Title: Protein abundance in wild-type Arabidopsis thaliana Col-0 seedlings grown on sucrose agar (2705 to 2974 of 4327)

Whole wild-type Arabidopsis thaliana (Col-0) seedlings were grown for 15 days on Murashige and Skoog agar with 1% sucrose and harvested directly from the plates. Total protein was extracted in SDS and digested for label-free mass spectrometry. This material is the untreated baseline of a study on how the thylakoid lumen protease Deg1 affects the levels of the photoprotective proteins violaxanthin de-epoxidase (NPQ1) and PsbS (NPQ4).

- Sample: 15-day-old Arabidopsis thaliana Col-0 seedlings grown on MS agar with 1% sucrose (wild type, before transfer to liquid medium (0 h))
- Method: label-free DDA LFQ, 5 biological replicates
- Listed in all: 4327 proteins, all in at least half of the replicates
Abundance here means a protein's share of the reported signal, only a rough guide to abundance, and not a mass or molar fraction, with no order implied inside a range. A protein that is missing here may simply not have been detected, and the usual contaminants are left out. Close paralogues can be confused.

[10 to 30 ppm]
- ABCC2, ABC transporter D family member 2, chloroplastic
- ACA10, Calcium-transporting ATPase 10, plasma membrane-type
- ADF2, Actin-depolymerizing factor 2
- AP17, AP-2 complex subunit sigma
- AP4M, AP-4 complex subunit mu
- APS3, ATP-sulfurylase 3, chloroplastic
- APX6, Putative L-ascorbate peroxidase 6
- ARASP2, Probable membrane metalloprotease ARASP2, chloroplastic
- ARC6, Protein ACCUMULATION AND REPLICATION OF CHLOROPLASTS 6, chloroplastic
- ARL8B, ADP-ribosylation factor-like protein 8b
- ASN1, Asparagine synthetase [glutamine-hydrolyzing] 1
- At1g03030, (thale cress) hypothetical protein
- At1g04350, 1-aminocyclopropane-1-carboxylate oxidase homolog 6
- At1g06650, 1-aminocyclopropane-1-carboxylate oxidase homolog 3
- At1g06900, Nardilysin-like
- At1g07440, Tropinone reductase homolog At1g07440
- At1g09490, NAD-dependent epimerase/dehydratase domain-containing protein
- At1g11360, UspA domain-containing protein
- At1g19880, Regulator of chromosome condensation (RCC1) family protein
- At1g20050, Probable 3-beta-hydroxysteroid-Delta(8),Delta(7)-isomerase
- At1g21065, Uncharacterized protein At1g21065
- At1g26460, Pentatricopeptide repeat-containing protein At1g26460, mitochondrial
- At1g28140, F3H9.20 protein
- At1g33680, KH domain-containing protein
- At1g35340, ATP-dependent protease La (LON) domain protein
- At1g36730, Probable eukaryotic translation initiation factor 5-1
- At1g49975, AT1G49975 protein
- At1g50920, Nucleolar GTP-binding protein 1
- At1g51730, Ubiquitin-conjugating enzyme family protein
- At1g55890, Small ribosomal subunit protein mS78 (rPPR3a)
- At1g64500, F1N19.7
- AT1G65540
- At1g66530, Arginine--tRNA ligase, cytoplasmic
- At1g67760, TCP-1/cpn60 chaperonin family protein
- At1g71810, Uncharacterized aarF domain-containing protein kinase At1g71810, chloroplastic
- At1g72880, AT1G72880 protein
- At1g73180, Eukaryotic translation initiation factor 2A
- At1g75680, Endoglucanase 10
- At1g78140, Uncharacterized methyltransferase At1g78140, chloroplastic
- At1g79080, Pentatricopeptide repeat-containing protein At1g79080, chloroplastic
- At2g01870, At2g01870
- At2g16940, At2g16940
- At2g20280, Zinc finger CCCH domain-containing protein 21
- At2g20920, (thale cress) hypothetical protein
- At2g23390, Uncharacterized protein
- At2g23820, 5'-deoxynucleotidase
- At2g24580, Probable sarcosine oxidase
- At2g26210, Uncharacterized protein At2g26210
- At2g28790, Pathogenesis-related thaumatin superfamily protein
- At2g33255, Haloacid dehalogenase-like hydrolase domain-containing protein At2g33255
- At2g35450, Uncharacterized protein At2g35450
- At2g35820, Uncharacterized protein At2g35820
- At2g37400, Uncharacterized protein
- At2g39670, Radical SAM superfamily protein
- At2g43235, Phosphoribosylformylglycinamidine synthase
- At2g43630, Nucleusenvelope protein
- At2g45060, Alanine-tRNA ligase
- At2g45180, At2g45180
- At2g45640, Histone deacetylase complex subunit SAP18
- AT2G47960
- AT3G05000
- At3g05280, Protein YIP
- At3g07230, Wound-induced basic protein
- At3g07470, DUF538 family protein
- At3g07810, Putative RNA-binding protein
- At3g09210, (thale cress) hypothetical protein
- AT3G11450
- At3g24190, AT3g24190/MUJ8_17
- At3g25680, SLH domain protein
- At3g28460, Methyltransferase
- At3g47560, Alpha/beta-Hydrolases superfamily protein
- AT3G48720
- At3g49140, Uncharacterized protein At3g49140
- At3g51890, Clathrin light chain 3
- AT3G53030
- At3g54760, Dentin sialophosphoprotein-like protein
- At3g57990, Uncharacterized protein
- At3g59630, 2-(3-amino-3-carboxypropyl)histidine synthase subunit 2
- At3g62110, AT3g62110
- At3g63260, non-specific serine/threonine protein kinase
- At4g03200, Uncharacterized protein At4g03200
- At4g12390, (thale cress) hypothetical protein
- At4g12980, Cytochrome b561 and DOMON domain-containing protein At4g12980
- At4g13350, Uncharacterized protein AT4g13350
- At4g13550, Uncharacterized protein At4g13550
- At4g13720, Inosine triphosphate pyrophosphatase
- At4g14930, (thale cress) hypothetical protein
- AT4G16060
- At4g16260, Probable glucan endo-1,3-beta-glucosidase At4g16260
- AT4G17140
- At4g20150, Excitatory amino acid transporter
- At4g24090, Uncharacterized protein AT4g24090
- At4g27980, Trichohyalin-like protein (DUF3444)
- At4g35360, Pantothenate kinase
- At4g38550, Phospholipase-like protein (PEARLI 4) family protein
- AT5G05520
- At5g08100, Isoaspartyl peptidase/L-asparaginase 1
- AT5G08570
- At5g11330, FAD-binding domain-containing protein
- At5g12410, THUMP domain-containing protein
- At5g15610, Uncharacterized protein At5g15610
- At5g16590, Probable inactive receptor kinase At5g16590
- At5g16730, WEB family protein At5g16730, chloroplastic
- At5g18230, Uncharacterized protein At5g18230
- At5g23920, DUF7733 domain-containing protein
- At5g24460, Uncharacterized protein
- At5g27450, Mevalonate kinase
- At5g27560, DUF1995 domain protein, putative (DUF1995)
- At5g28740, Uncharacterized protein
- At5g49555, Pyridine nucleotide-disulfide oxidoreductase domain-containing protein 2
- At5g50100, Uncharacterized protein At5g50100, chloroplastic
- At5g51830, Probable fructokinase-7
- At5g53620, DUF7725 domain-containing protein
- At5g53860, Uncharacterized protein At5g53860
- At5g54750, Trafficking protein particle complex subunit
- AT5G57960
- AT5G63620
- At5g66420, AT5g66420/K1F13_7
- BGAL9, Beta-galactosidase 9
- BOB1, Protein BOBBER 1
- BSK7, Serine/threonine-protein kinase BSK7
- CAD5, Cinnamyl alcohol dehydrogenase 5
- CALS10, Callose synthase 10
- CALS9, Callose synthase 9
- CBSCBS2, SNF1-related protein kinase regulatory subunit gamma-1-like
- CDI, Protein CDI
- CER26, Protein ECERIFERUM 26
- CFIS2, Pre-mRNA cleavage factor Im 25 kDa subunit 2
- ChiC, Class V chitinase
- CLPD, Chaperone protein ClpD, chloroplastic
- CML20, Probable calcium-binding protein CML20
- COR15A, Protein COLD-REGULATED 15A, chloroplastic
- CPK11, Calcium-dependent protein kinase 11
- CPN60B4, Chaperonin 60 subunit beta 4, chloroplastic
- CRK10, Cysteine-rich receptor-like protein kinase 10
- CRR42, Protein CHLORORESPIRATORY REDUCTION 42, chloroplastic
- CRT3, Calreticulin-3
- CRTISO, Prolycopene isomerase, chloroplastic
- CSN5A/CSN5B, COP9 signalosome complex subunit 5a
- CuAOalpha2, Amine oxidase [copper-containing] alpha 2, peroxisomal
- CUTA, Protein CutA, chloroplastic
- DAPB3, Dihydrodipicolinate reductase-like protein CRR1, chloroplastic
- DCL, Protein DCL homolog, chloroplastic
- DCR, BAHD acyltransferase DCR
- DLD, D-lactate dehydrogenase [cytochrome], mitochondrial
- DUT, Deoxyuridine 5'-triphosphate nucleotidohydrolase
- EDS1, Protein EDS1
- EHD1, EH domain-containing protein 1
- EMB1796, Pentatricopeptide repeat-containing protein At3g49240, mitochondrial
- EMB2731, ER membrane protein complex subunit 8/9 homolog
- EPSIN2, Clathrin interactor EPSIN 2
- ERDJ3B, DnaJ protein ERDJ3B
- EXPA6, Expansin-A6
- FER, Receptor-like protein kinase FERONIA
- FIS1A, Mitochondrial fission 1 protein A
- FLS1, Flavonol synthase/flavanone 3-hydroxylase
- FPGS1, Folylpolyglutamate synthase
- FPS2, Farnesyl pyrophosphate synthase 2
- FTSHI5, Probable inactive ATP-dependent zinc metalloprotease FTSHI 5, chloroplastic
- GAD1/GAD4/GAD3, Glutamate decarboxylase 1
- GC6, Golgin candidate 6
- GFA2, Chaperone protein dnaJ GFA2, mitochondrial
- GSNAP, Gamma-soluble NSF attachment protein
- HDA14, Histone deacetylase 14, chloroplastic
- HMGB4, High mobility group B protein 4
- HPAT1, Hydroxyproline O-arabinosyltransferase 1
- HTH, Protein HOTHEAD
- INO80, Chromatin-remodeling ATPase INO80
- IP5P3, Type IV inositol polyphosphate 5-phosphatase 3
- KNAT4/KNAT3/KNAT5, Homeobox protein knotted-1-like 4
- LRX4, Leucine-rich repeat extensin-like protein 4
- LSM3B/LSM3A, Sm-like protein LSM3B
- LSM6B, Sm-like protein LSM36B
- LTPG1, Non-specific lipid transfer protein GPI-anchored 1
- LYM1, LysM domain-containing GPI-anchored protein 1
- LYM2, LysM domain-containing GPI-anchored protein 2
- MCCB, Methylcrotonoyl-CoA carboxylase beta chain, mitochondrial
- MDH2, Malate dehydrogenase 2, cytoplasmic
- MitHPPK/DHPS, Folate synthesis bifunctional protein, mitochondrial
- MLP28, MLP-like protein 28
- MOS11, Protein MODIFIER OF SNC1 11
- MPC4, Mitochondrial pyruvate carrier 4
- MRSA2, Peptide methionine sulfoxide reductase A2
- MTX1, Mitochondrial outer membrane import complex protein METAXIN
- NAPRT2, Nicotinate phosphoribosyltransferase 2
- NIA1, Nitrate reductase [NADH] 1
- NIFU1, NifU-like protein 1, chloroplastic
- NIFU2, NifU-like protein 2, chloroplastic
- NIFU4, NifU-like protein 4, mitochondrial
- NIT4, Bifunctional nitrilase/nitrile hydratase NIT4
- NOL, Chlorophyll(ide) b reductase NOL, chloroplastic
- NTR1, Thioredoxin reductase 1, mitochondrial
- NUP155, Nuclear pore complex protein NUP155
- NUP50A, Nuclear pore complex protein NUP50A
- NUP98A, Nuclear pore complex protein NUP98A
- OHP1, Light-harvesting complex-like protein OHP1, chloroplastic
- PAD2, Proteasome subunit alpha type-7-B
- PAL3, Phenylalanine ammonia-lyase 3
- PBB1, Proteasome subunit beta type-7-A
- PDIL1-3, Protein disulfide isomerase-like 1-3
- PECT1, Ethanolamine-phosphate cytidylyltransferase
- PERK1, Proline-rich receptor-like protein kinase PERK1
- PFD3, Prefoldin subunit 3
- PGRL1B, PGR5-like protein 1B, chloroplastic
- PH1, Pleckstrin homology domain-containing protein 1
- PIP2-3, Aquaporin PIP2-3
- PLR1, Pyridoxal reductase, chloroplastic
- PME18, Pectinesterase/pectinesterase inhibitor 18
- PMK, Phosphomevalonate kinase, peroxisomal
- PP2AB2, Serine/threonine protein phosphatase 2A 55 kDa regulatory subunit B beta isoform
- PRMT11, Protein arginine N-methyltransferase 1.1
- PSD3, Phosphatidylserine decarboxylase proenzyme 3
- PSL4, Glucosidase 2 subunit beta
- PVA12, Vesicle-associated protein 1-2
- PYRD, Riboflavin biosynthesis protein PYRD, chloroplastic
- RABA2C, Ras-related protein RABA2c
- RABA4B, Ras-related protein RABA4b
- RANGAP2, RAN GTPase-activating protein 2
- RAP, RAP domain-containing protein, chloroplastic
- RBCX2, Chaperonin-like RbcX protein 2, chloroplastic
- RH22, DEAD-box ATP-dependent RNA helicase 22
- RH47, DEAD-box ATP-dependent RNA helicase 47, mitochondrial
- RHM2, Trifunctional UDP-glucose 4,6-dehydratase/UDP-4-keto-6-deoxy-D-glucose 3,5-epimerase/UDP-4-keto-L-rhamnose-reductase RHM2
- RLP51, Receptor-like protein 51
- RNC1, Ribonuclease III domain-containing protein RNC1, chloroplastic
- RNU1, U1 small nuclear ribonucleoprotein 70 kDa
- RPL34C, Large ribosomal subunit protein eL34x
- RPL7AB, Large ribosomal subunit protein eL8y
- RPN1B, 26S proteasome non-ATPase regulatory subunit 2 homolog B
- RPN3B, 26S proteasome non-ATPase regulatory subunit 3 homolog B
- RPS12C, Small ribosomal subunit protein eS12y
- RPT4B, 26S proteasome regulatory subunit S10B homolog B
- RTNLB5, Reticulon-like protein B5
- SAC7, Phosphoinositide phosphatase SAC7
- SARD4, Protein SAR DEFICIENT 4
- SC35, Serine/arginine-rich splicing factor SC35
- SCL30A, Serine/arginine-rich SC35-like splicing factor SCL30A
- SCPL34, Serine carboxypeptidase-like 34
- SEC24C, Protein transport protein SEC24 C
- SEC8, Exocyst complex component SEC8
- SGPP, Haloacid dehalogenase-like hydrolase domain-containing protein Sgpp
- SOT11, Cytosolic sulfotransferase 11
- SS2, Starch synthase 2, chloroplastic/amyloplastic
- SSU2, 3-isopropylmalate dehydratase small subunit 2
- STT3A, Dolichyl-diphosphooligosaccharide--protein glycosyltransferase subunit STT3A
- SUC2, Sucrose transport protein SUC2
- SYCO, Cysteine--tRNA ligase, chloroplastic/mitochondrial
- TED7, Protein TRACHEARY ELEMENT DIFFERENTIATION-RELATED 7
- TET8, Tetraspanin-8
- TMN1, Transmembrane 9 superfamily member 1
- TOL3, TOM1-like protein 3
- TOM20-3, Mitochondrial import receptor subunit TOM20-3
- TOM5, Mitochondrial import receptor subunit TOM5 homolog
- TRX5, Thioredoxin H5
- TTL, Uric acid degradation bifunctional protein TTL
- UAH, Ureidoglycolate hydrolase
- UBA2, Ubiquitin-activating enzyme E1 2
- UBA2C, UBP1-associated protein 2C
- UCH2, Ubiquitin carboxyl-terminal hydrolase 2
- UGT73C5, UDP-glycosyltransferase 73C5
- UGT79B2, UDP-glycosyltransferase 79B2
- UGT85A1, UDP-glycosyltransferase 85A1
- VAMP711, Vesicle-associated membrane protein 711
- VPS54, Vacuolar protein sorting-associated protein 54, chloroplastic
- WLIM1, LIM domain-containing protein WLIM1
- XI-K, Myosin-17
- XRN3, 5'-3' exoribonuclease 3
- XTH32, Probable xyloglucan endotransglucosylase/hydrolase protein 32
- XXT2, Xyloglucan 6-xylosyltransferase 2
- YBEY, Endoribonuclease YBEY, chloroplastic